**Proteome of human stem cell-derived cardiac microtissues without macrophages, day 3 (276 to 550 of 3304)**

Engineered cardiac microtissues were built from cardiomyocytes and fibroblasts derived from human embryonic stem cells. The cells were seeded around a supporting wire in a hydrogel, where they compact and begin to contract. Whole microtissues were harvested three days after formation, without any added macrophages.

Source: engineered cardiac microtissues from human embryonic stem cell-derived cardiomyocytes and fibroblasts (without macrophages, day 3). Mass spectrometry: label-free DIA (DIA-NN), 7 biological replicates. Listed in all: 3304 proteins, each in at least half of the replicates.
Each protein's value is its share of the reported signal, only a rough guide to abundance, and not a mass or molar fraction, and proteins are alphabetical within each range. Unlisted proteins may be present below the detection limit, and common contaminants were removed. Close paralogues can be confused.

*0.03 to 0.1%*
- ACADM (Medium-chain specific acyl-CoA dehydrogenase, mitochondrial)
- ACADVL (Very long-chain specific acyl-CoA dehydrogenase, mitochondrial)
- ACAT1 (Acetyl-CoA acetyltransferase, mitochondrial)
- ACOT1 (Acyl-coenzyme A thioesterase 1)
- ADD3 (Gamma-adducin)
- ADH5 (Alcohol dehydrogenase class-3)
- ADPRHL1 (Inactive ADP-ribosyltransferase ARH2)
- AFG3L2 (Mitochondrial inner membrane m-AAA protease component AFG3L2)
- AFM (Afamin)
- AHCY (Adenosylhomocysteinase)
- AK1 (Adenylate kinase isoenzyme 1)
- ALDH2 (Aldehyde dehydrogenase, mitochondrial)
- ALDH4A1 (Delta-1-pyrroline-5-carboxylate dehydrogenase, mitochondrial)
- ALDH7A1 (Alpha-aminoadipic semialdehyde dehydrogenase)
- ALDH9A1 (4-trimethylaminobutyraldehyde dehydrogenase)
- ALDOC (Fructose-bisphosphate aldolase C)
- ANPEP (Aminopeptidase N)
- AP2A1 (AP-2 complex subunit alpha-1)
- AP2M1 (AP-2 complex subunit mu)
- APEX1 (DNA repair nuclease/redox regulator APEX1)
- ARF1 (ADP-ribosylation factor 1)
- ARHGAP1 (Rho GTPase-activating protein 1)
- ARHGDIA (Rho GDP-dissociation inhibitor 1)
- ARL3 (ADP-ribosylation factor-like protein 3)
- ARPC3 (Actin-related protein 2/3 complex subunit 3)
- ARPC4 (Actin-related protein 2/3 complex subunit 4)
- ASPH (Aspartyl/asparaginyl beta-hydroxylase)
- ATP6V1A (V-type proton ATPase catalytic subunit A)
- BAG2 (BAG family molecular chaperone regulator 2)
- C1QBP (Complement component 1 Q subcomponent-binding protein, mitochondrial)
- CALU (Calumenin)
- CAPZA2 (F-actin-capping protein subunit alpha-2)
- CAVIN1 (Caveolae-associated protein 1)
- CCT2 (T-complex protein 1 subunit beta)
- CCT3 (T-complex protein 1 subunit gamma)
- CCT4 (T-complex protein 1 subunit delta)
- CCT8 (T-complex protein 1 subunit theta)
- CD59 (CD59 glycoprotein)
- CKB (Creatine kinase B-type)
- COL18A1 (Collagen alpha-1(XVIII) chain)
- COL4A1 (Collagen alpha-1(IV) chain)
- COL4A2 (Collagen alpha-2(IV) chain)
- COL6A3 (Collagen alpha-3(VI) chain)
- COPA (Coatomer subunit alpha)
- COX6B1 (Cytochrome c oxidase subunit 6B1)
- CRIP2 (Cysteine-rich protein 2)
- CRYAB (Alpha-crystallin B chain)
- CTNNB1 (Catenin beta-1)
- CTSC (Dipeptidyl peptidase 1)
- CYC1 (Cytochrome c1, heme protein, mitochondrial)
- DDX17 (Probable ATP-dependent RNA helicase DDX17)
- DECR1 (2,4-dienoyl-CoA reductase [(3E)-enoyl-CoA-producing], mitochondrial)
- DHX9 (ATP-dependent RNA helicase A)
- DLAT (Dihydrolipoyllysine-residue acetyltransferase component of pyruvate dehydrogenase complex, mitochondrial)
- DLD (Dihydrolipoyl dehydrogenase, mitochondrial)
- DPM1 (Dolichol-phosphate mannosyltransferase subunit 1)
- DPP4 (Dipeptidyl peptidase 4)
- DPYSL2 (Dihydropyrimidinase-related protein 2)
- DPYSL3 (Dihydropyrimidinase-related protein 3)
- DSTN (Destrin)
- DUSP3 (Dual specificity protein phosphatase 3)
- DYNC1H1 (Cytoplasmic dynein 1 heavy chain 1)
- ECH1 (Delta(3,5)-Delta(2,4)-dienoyl-CoA isomerase, mitochondrial)
- ECI1 (Enoyl-CoA delta isomerase 1, mitochondrial)
- EEF1D (Elongation factor 1-delta)
- EHD2 (EH domain-containing protein 2)
- ENO3 (Beta-enolase)
- ERP29 (Endoplasmic reticulum resident protein 29)
- FAU (Ubiquitin-like FUBI-ribosomal protein eS30 fusion protein)
- FBL (rRNA 2'-O-methyltransferase fibrillarin)
- FBN2 (Fibrillin-2)
- FECH (Ferrochelatase, mitochondrial)
- FKBP1A (Peptidyl-prolyl cis-trans isomerase FKBP1A)
- FKBP3 (Peptidyl-prolyl cis-trans isomerase FKBP3)
- FLNA (Filamin-A)
- FSCN1 (Fascin)
- FUS (RNA-binding protein FUS)
- GATD3 (Glutamine amidotransferase-like class 1 domain-containing protein 3, mitochondrial)
- GLMP (Glycosylated lysosomal membrane protein)
- GLUD1 (Glutamate dehydrogenase 1, mitochondrial)
- GOT1 (Aspartate aminotransferase, cytoplasmic)
- GOT2 (Aspartate aminotransferase, mitochondrial)
- H2AZ2 (Histone H2A.V)
- HACD3 (Very-long-chain (3R)-3-hydroxyacyl-CoA dehydratase 3)
- HADH (Hydroxyacyl-coenzyme A dehydrogenase, mitochondrial)
- HLA-A (HLA class I histocompatibility antigen, A alpha chain)
- HMGB1 (High mobility group protein B1)
- HNRNPA0 (Heterogeneous nuclear ribonucleoprotein A0)
- HNRNPAB (Heterogeneous nuclear ribonucleoprotein A/B)
- HNRNPL (Heterogeneous nuclear ribonucleoprotein L)
- HNRNPM (Heterogeneous nuclear ribonucleoprotein M)
- HNRNPR (Heterogeneous nuclear ribonucleoprotein R)
- HSD17B10 (3-hydroxyacyl-CoA dehydrogenase type-2)
- HSD17B12 (Very-long-chain 3-oxoacyl-CoA reductase)
- HSD17B4 (Peroxisomal multifunctional enzyme type 2)
- HSDL1 (Inactive hydroxysteroid dehydrogenase-like protein 1)
- HSPB2 (Heat shock protein beta-2)
- HSPB7 (Heat shock protein beta-7)
- HSPG2 (Basement membrane-specific heparan sulfate proteoglycan core protein)
- HTRA1 (Serine protease HTRA1)
- IDH3A (Isocitrate dehydrogenase [NAD] subunit alpha, mitochondrial)
- ILF2 (Interleukin enhancer-binding factor 2)
- IMMT (MICOS complex subunit MIC60)
- KRT18 (Keratin, type I cytoskeletal 18)
- KRT19 (Keratin, type I cytoskeletal 19)
- KRT7 (Keratin, type II cytoskeletal 7)
- LAP3 (Cytosol aminopeptidase)
- LCP1 (Plastin-2)
- LRG1 (Leucine-rich alpha-2-glycoprotein)
- LRRC59 (Leucine-rich repeat-containing protein 59)
- MACF1 (Microtubule-actin cross-linking factor 1, isoforms 1/2/3/4/5)
- MATR3 (Matrin-3)
- MGST1 (Microsomal glutathione S-transferase 1)
- MLYCD (Malonyl-CoA decarboxylase, mitochondrial)
- MMGT1 (ER membrane protein complex subunit 5)
- MMUT (Methylmalonyl-CoA mutase, mitochondrial)
- MTCH2 (Mitochondrial carrier homolog 2)
- MYH10 (Myosin-10)
- MYL12B/MYL12A (Myosin regulatory light chain 12B)
- NARS1 (Asparagine--tRNA ligase, cytoplasmic)
- NDUFA13 (NADH dehydrogenase [ubiquinone] 1 alpha subcomplex subunit 13)
- NDUFB10 (NADH dehydrogenase [ubiquinone] 1 beta subcomplex subunit 10)
- NDUFS1 (NADH-ubiquinone oxidoreductase 75 kDa subunit, mitochondrial)
- NDUFS2 (NADH dehydrogenase [ubiquinone] iron-sulfur protein 2, mitochondrial)
- NES (Nestin)
- NIPSNAP2 (Protein NipSnap homolog 2)
- NME1 (Nucleoside diphosphate kinase A)
- NNT (NAD(P) transhydrogenase, mitochondrial)
- NONO (Non-POU domain-containing octamer-binding protein)
- NPC2 (NPC intracellular cholesterol transporter 2)
- NSDHL (Sterol-4-alpha-carboxylate 3-dehydrogenase, decarboxylating)
- NUDC (Nuclear migration protein nudC)
- OXCT1 (Succinyl-CoA:3-ketoacid coenzyme A transferase 1, mitochondrial)
- P4HA1 (Prolyl 4-hydroxylase subunit alpha-1)
- PABPC1 (Polyadenylate-binding protein 1)
- PARK7 (Parkinson disease protein 7)
- PCYOX1 (Prenylcysteine oxidase 1)
- PDIA4 (Protein disulfide-isomerase A4)
- PDK1 ([Pyruvate dehydrogenase (acetyl-transferring)] kinase isozyme 1, mitochondrial)
- PDLIM1 (PDZ and LIM domain protein 1)
- PEBP1 (Phosphatidylethanolamine-binding protein 1)
- PFKM (ATP-dependent 6-phosphofructokinase, muscle type)
- PGM1 (Phosphoglucomutase-1)
- PGRMC1 (Membrane-associated progesterone receptor component 1)
- PGRMC2 (Membrane-associated progesterone receptor component 2)
- PHGDH (D-3-phosphoglycerate dehydrogenase)
- PLD3 (5'-3' exonuclease PLD3)
- PLEC (Plectin)
- POPDC2 (Popeye domain-containing protein 2)
- PPIB (Peptidyl-prolyl cis-trans isomerase B)
- PPP2R1A (Serine/threonine-protein phosphatase 2A 65 kDa regulatory subunit A alpha isoform)
- PRPF8 (Pre-mRNA-processing-splicing factor 8)
- PSMA7 (Proteasome subunit alpha type-7)
- PSMC1 (26S proteasome regulatory subunit 4)
- PSMD1 (26S proteasome non-ATPase regulatory subunit 1)
- PTGES3 (Prostaglandin E synthase 3)
- PYGB (Glycogen phosphorylase, brain form)
- QPRT (Nicotinate-nucleotide pyrophosphorylase [carboxylating])
- RAB11B (Ras-related protein Rab-11B)
- RAB6A (Ras-related protein Rab-6A)
- RAB7A (Ras-related protein Rab-7a)
- RAC1 (Ras-related C3 botulinum toxin substrate 1)
- RAP1A (Ras-related protein Rap-1A)
- RARS1 (Arginine--tRNA ligase, cytoplasmic)
- RBMX (RNA-binding motif protein, X chromosome)
- RHOA (Transforming protein RhoA)
- RNH1 (Ribonuclease inhibitor)
- RPL10 (Large ribosomal subunit protein uL16)
- RPL10A (Large ribosomal subunit protein uL1)
- RPL12 (Large ribosomal subunit protein uL11)
- RPL13A (Large ribosomal subunit protein uL13)
- RPL17 (Large ribosomal subunit protein uL22)
- RPL23 (Large ribosomal subunit protein uL14)
- RPL23A (Large ribosomal subunit protein uL23)
- RPL32 (Large ribosomal subunit protein eL32)
- RPL34 (Large ribosomal subunit protein eL34)
- RPL35 (Large ribosomal subunit protein uL29)
- RPL35A (Large ribosomal subunit protein eL33)
- RPL38 (Large ribosomal subunit protein eL38)
- RPL8 (Large ribosomal subunit protein uL2)
- RPL9 (Large ribosomal subunit protein uL6)
- RPLP0 (Large ribosomal subunit protein uL10)
- RPN2 (Dolichyl-diphosphooligosaccharide--protein glycosyltransferase subunit 2)
- RPS10 (Small ribosomal subunit protein eS10)
- RPS13 (Small ribosomal subunit protein uS15)
- RPS14 (Small ribosomal subunit protein uS11)
- RPS21 (Small ribosomal subunit protein eS21)
- RPS24 (Small ribosomal subunit protein eS24)
- RPS26 (Small ribosomal subunit protein eS26)
- RPS28 (Small ribosomal subunit protein eS28)
- RPS5 (Small ribosomal subunit protein uS7)
- RTN4 (Reticulon-4)
- S100A10 (Protein S100-A10)
- S100A4 (Protein S100-A4)
- S100A6 (Protein S100-A6)
- SCARB2 (Lysosome membrane protein 2)
- SDHB (Succinate dehydrogenase [ubiquinone] iron-sulfur subunit, mitochondrial)
- SEC22B (Vesicle-trafficking protein SEC22b)
- SEPTIN11 (Septin-11)
- SFPQ (Splicing factor, proline- and glutamine-rich)
- SFXN1 (Sideroflexin-1)
- SLC8A1 (Sodium/calcium exchanger 1)
- SMPX (Small muscular protein)
- SND1 (Staphylococcal nuclease domain-containing protein 1)
- SNRPD3 (Small nuclear ribonucleoprotein Sm D3)
- SPTBN1 (Spectrin beta chain, non-erythrocytic 1)
- SRP14 (Signal recognition particle 14 kDa protein)
- SRSF2 (Serine/arginine-rich splicing factor 2)
- SSR1 (Translocon-associated protein subunit alpha)
- SSR4 (Translocon-associated protein subunit delta)
- STIP1 (Stress-induced-phosphoprotein 1)
- STT3A (Dolichyl-diphosphooligosaccharide--protein glycosyltransferase subunit STT3A)
- STT3B (Dolichyl-diphosphooligosaccharide--protein glycosyltransferase subunit STT3B)
- SUCLA2 (Succinate--CoA ligase [ADP-forming] subunit beta, mitochondrial)
- SUCLG1 (Succinate--CoA ligase [ADP/GDP-forming] subunit alpha, mitochondrial)
- SURF4 (Surfeit locus protein 4)
- TARDBP (TAR DNA-binding protein 43)
- TARS1 (Threonine--tRNA ligase 1, cytoplasmic)
- TCP1 (T-complex protein 1 subunit alpha)
- THBS1 (Thrombospondin-1)
- TMED10 (Transmembrane emp24 domain-containing protein 10)
- TMED9 (Transmembrane emp24 domain-containing protein 9)
- TMEM109 (Voltage-gated monoatomic cation channel TMEM109)
- TNNC1 (Troponin C, slow skeletal and cardiac muscles)
- TRA2B (Transformer-2 protein homolog beta)
- TRIM28 (Transcription intermediary factor 1-beta)
- TRIM54 (Tripartite motif-containing protein 54)
- TUBAL3 (Tubulin alpha chain-like 3)
- TUBB2A (Tubulin beta-2A chain)
- TWF1 (Twinfilin-1)
- TXN (Thioredoxin)
- UCHL1 (Ubiquitin carboxyl-terminal hydrolase isozyme L1)
- UQCRB (Cytochrome b-c1 complex subunit 7)
- UQCRC2 (Cytochrome b-c1 complex subunit 2, mitochondrial)
- VCAN (Versican core protein)
- VCL (Vinculin)
- XIRP1 (Xin actin-binding repeat-containing protein 1)
- XRCC5 (X-ray repair cross-complementing protein 5)
- XRCC6 (X-ray repair cross-complementing protein 6)
- YWHAG (14-3-3 protein gamma)
- YWHAQ (14-3-3 protein theta)

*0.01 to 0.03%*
- AARS1 (Alanine--tRNA ligase, cytoplasmic)
- ACSL1 (Long-chain-fatty-acid--CoA ligase 1)
- ARL8B (ADP-ribosylation factor-like protein 8B)
- CAMK2D (Calcium/calmodulin-dependent protein kinase type II subunit delta)
- CAP1 (Adenylyl cyclase-associated protein 1)
- CAP2 (Adenylyl cyclase-associated protein 2)
- CCT6A (T-complex protein 1 subunit zeta)
- CISD1 (CDGSH iron-sulfur domain-containing protein 1)
- COX6C (Cytochrome c oxidase subunit 6C)
- DES (Desmin)
- DSP (Desmoplakin)
- FASN (Fatty acid synthase)
- GDI2 (Rab GDP dissociation inhibitor beta)
- GSTO1 (Glutathione S-transferase omega-1)
- HP1BP3 (Heterochromatin protein 1-binding protein 3)
- MTHFD1 (C-1-tetrahydrofolate synthase, cytoplasmic)
- MYO1C (Unconventional myosin-Ic)
- NDUFA10 (NADH dehydrogenase [ubiquinone] 1 alpha subcomplex subunit 10, mitochondrial)
- NDUFB4 (NADH dehydrogenase [ubiquinone] 1 beta subcomplex subunit 4)
- PALLD (Palladin)
- RPS12 (Small ribosomal subunit protein eS12)
- S100A11 (Protein S100-A11)
- SEPTIN2 (Septin-2)
- SERPINB6 (Serpin B6)
- SLC25A12 (Electrogenic aspartate/glutamate antiporter SLC25A12, mitochondrial)
- SMYD1 (Histone-lysine N-methyltransferase SMYD1)
- SRRT (Serrate RNA effector molecule homolog)
- ST13 (Hsc70-interacting protein)
- TFRC (Transferrin receptor protein 1)
- TKT (Transketolase)
- TOMM22 (Mitochondrial import receptor subunit TOM22 homolog)
- TPM4 (Tropomyosin alpha-4 chain)
- UGP2 (UTP--glucose-1-phosphate uridylyltransferase)
- UQCR10 (Cytochrome b-c1 complex subunit 9)